yieP, Uncharacterized HTH-type transcriptional regulator YieP, Escherichia coli

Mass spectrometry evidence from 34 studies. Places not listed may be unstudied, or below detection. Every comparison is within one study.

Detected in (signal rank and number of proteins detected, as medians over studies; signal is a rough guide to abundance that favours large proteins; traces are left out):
  biofilm  #620 of 2400 (1 study)
  cultured cells (Escherichia coli with Escherichia virus T7)  #1200 of 2700 (1 study)
  cultured cells (Escherichia coli with Eggerthella lenta)  #900 of 1300 (1 study)
  cultured cells  #1200 of 2100 (27 studies, middle half 1000 to 1300)
  cultured cells (Escherichia coli with Escherichia phage hildybeyeler)  #1300 of 2400 (1 study)

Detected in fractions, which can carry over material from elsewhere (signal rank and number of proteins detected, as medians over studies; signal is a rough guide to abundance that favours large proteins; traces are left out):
  cultured cells, protein aggregates  #620 of 2400 (1 study)

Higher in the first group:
  editing-deficient IleRS vs wild-type IleRS, both with clpB deletion and norvaline added — Escherichia coli K-12 cells — 1.7× (n=4)
  norvaline added vs no addition, editing-deficient IleRS with clpB deletion — Escherichia coli K-12 cells — 1.7× (n=4)
  norvaline added vs no addition, editing-deficient IleRS — Escherichia coli K-12 cells — 1.6× (n=4)
  exponential phase vs lag phase — Escherichia coli K-12 DH5α cells grown in M9LB medium — 1.8× (n=3)
  corramycin (0.125x MIC) vs DMSO — Escherichia coli ATCC 25922 cells grown in LB to early stationary phase — 1.6× (n=4)
  glucose plus casamino acids vs glucose only, strain LY177 — Escherichia coli cells grown in M9 minimal medium — 1.7× (n=3)

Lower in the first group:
  fur deletion vs wild type, anaerobic growth — uropathogenic Escherichia coli CFT073 cells grown in MOPS glucose minimal medium — 1.6× (n=3)
  fur deletion vs wild type, aerobic growth — Escherichia coli K-12 MG1655 cells grown in MOPS glucose minimal medium — 2× (n=3)
  early stationary phase vs exponential phase — Escherichia coli K-12 DH5α cells grown in M9LB medium — 1.4× (n=3)